## BT_1341 (UDP-glucose 6-dehydrogenase (EC 1.1.1.22)), Bacteroides thetaiotaomicron [Q8A833]

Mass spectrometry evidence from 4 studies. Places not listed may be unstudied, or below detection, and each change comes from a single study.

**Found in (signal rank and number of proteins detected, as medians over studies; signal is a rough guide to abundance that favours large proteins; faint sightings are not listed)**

cultured cells (Bacteroides thetaiotaomicron with Agathobacter rectalis); no. 490 of 2000 (1 study)
cultured cells; no. 510 of 2000 (3 studies, 470 to 690)

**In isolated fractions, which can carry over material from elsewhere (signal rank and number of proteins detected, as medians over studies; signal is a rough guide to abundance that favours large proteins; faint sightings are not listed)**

cultured cells, membranes; no. 430 of 3200 (1 study)

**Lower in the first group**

rokA (glucokinase) deletion vs wild type — whole cells of Bacteroides thetaiotaomicron VPI-5482 — 1.7x (n=5)
rokA deletion in ppGpp0 background vs ppGpp0 alone — whole cells of Bacteroides thetaiotaomicron VPI-5482 — 1.6x (n=6)